Shpk, Sedoheptulokinase, Rattus norvegicus

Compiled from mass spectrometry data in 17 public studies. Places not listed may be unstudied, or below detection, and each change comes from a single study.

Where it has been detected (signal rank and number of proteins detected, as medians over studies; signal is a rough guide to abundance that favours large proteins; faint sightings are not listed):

- liver  #860 of 3500 (8 studies, middle half 660 to 1100)
- primary hepatocytes  #810 of 2200 (1 study)
- kidney  #1600 of 5100 (3 studies, 1100 to 2400)
- kidney tubules  #2200 of 5900 (1 study)
- urine  #1300 of 1900 (1 study)
- INS-1E cells  #3100 of 10000 (1 study)
- testis  #2700 of 5600 (1 study)
- NR8383 cells  #2900 of 6000 (1 study)
- spinal cord  #4000 of 7100 (1 study)
- glomerulus  #4300 of 6200 (1 study)
- lung  #4800 of 7600 (2 studies, 3400 to 6300)

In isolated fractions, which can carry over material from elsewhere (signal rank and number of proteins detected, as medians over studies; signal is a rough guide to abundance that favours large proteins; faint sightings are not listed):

- INS-1E cells, cytoplasm  #1500 of 6800 (1 study)

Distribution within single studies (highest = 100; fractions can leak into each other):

- kidney 100, testis 24, lung 15
- fractions of INS-1E cells: cytoplasm 100, whole 32, membranes 1

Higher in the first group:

- 3D spheroid culture vs 2D monolayer culture, in primary cells from DMBA-induced mammary tumours of female Wistar rats, expanded in culture: 3.5× (n=5)

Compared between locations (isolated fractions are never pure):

- cytoplasm vs total lysate, in Rattus norvegicus INS-1E cells: 2.3× higher (n=3)
- membrane fraction vs total lysate, in Rattus norvegicus INS-1E cells: 28× lower (n=3)
- tubules vs glomeruli, after ex vivo perifusion, in Rattus norvegicus: 5.1× higher (n=3)
- lung vs kidney, in Rattus norvegicus: 6.9× lower (n=4)
- testis vs kidney, in Rattus norvegicus: 3.9× lower (n=4)
- testis vs liver, in Rattus norvegicus: 4.1× lower (n=3)